**ZNF141 Zinc finger protein 141, Homo sapiens [Q15928]**

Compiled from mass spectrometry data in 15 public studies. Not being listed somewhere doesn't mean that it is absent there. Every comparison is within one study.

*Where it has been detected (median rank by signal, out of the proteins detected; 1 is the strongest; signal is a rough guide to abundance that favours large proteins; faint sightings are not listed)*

* gastric cancer cell lines	#3100 of 7500 (1 study)
* blastocyst	#3200 of 5800 (1 study)
* MCF7 cells	#4300 of 8600 (1 study)
* induced pluripotent stem cells	#4100 of 6200 (1 study)
* Merkel cell carcinoma xenograft tumor (Homo sapiens with Mus musculus)	#5700 of 11000 (1 study)
* iPSC-derived neuronal cells	#4800 of 7600 (1 study)
* embryoid bodies	#6600 of 9500 (1 study)

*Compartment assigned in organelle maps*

* nucleus	NCI-H1975 cells

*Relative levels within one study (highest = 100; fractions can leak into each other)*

* MCF7 cells 100, LCC2 cells 94, HCC1954 cells 70, HCC1187 cells 66, down to HCC1569 cells 55
* MCF7 cells 100, CAL-51 cells 89, HCC1143 cells 56, T47D cells 56, down to SUM149PT cells 46
* HPB-ALL cells 100, DND-41 cells 83, COG-LL-355h cells 70, COG-LL-402h cells 55, down to MOLT-16 cells 3

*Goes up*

* TGS1 knockdown vs control shRNA — human acute myeloid leukaemia cells — 1.8x (n=3)

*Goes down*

* gefitinib-resistant HCC827/GR vs parental HCC827 — human HCC827 lung adenocarcinoma cells — 2.1x (n=3)
* induced hepatocytes vs iPSCs, both control — induced hepatocytes differentiated from human iPSCs in culture vs human induced pluripotent stem cells — 4.8x (n=5)
* day 7 of neuronal induction vs undifferentiated iPSCs — human iPSC-derived cells carrying doxycycline-inducible NGN2, cultured feeder-free — 2x (n=3)
* day 3 of neuronal differentiation vs undifferentiated iPSCs — human KOLF2.1J iPSCs differentiated into neurons in culture — 2.4x (n=5)
* day 21 of neuronal differentiation vs undifferentiated iPSCs — human KOLF2.1J iPSCs differentiated into neurons in culture — 1500x (n=5)

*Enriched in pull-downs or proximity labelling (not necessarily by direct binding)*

* C/EBPα p30-BirA vs BirA alone — neutravidin pull-downs of biotinylated proteins from human NB4 cells expressing BirA ligase — 2.8x (n=4)